# Zea mays LOC100037751 – Alpha tubulin1

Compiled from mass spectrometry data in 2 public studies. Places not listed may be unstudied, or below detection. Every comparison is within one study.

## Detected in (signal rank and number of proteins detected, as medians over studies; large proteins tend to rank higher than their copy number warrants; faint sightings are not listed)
* leaf  rank 310 of 1500 (1 study)
* embryo  rank 880 of 1700 (1 study)

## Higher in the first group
* PEG osmotic stress vs control in tolerant line, in leaves of popcorn maize seedlings of the osmotic-tolerant inbred line 1824-2: 1.7-fold (n=3)
* PEG osmotic stress vs control in sensitive line, in leaves of popcorn maize seedlings of the osmotic-sensitive inbred line 1877-3: 5.4-fold (n=3)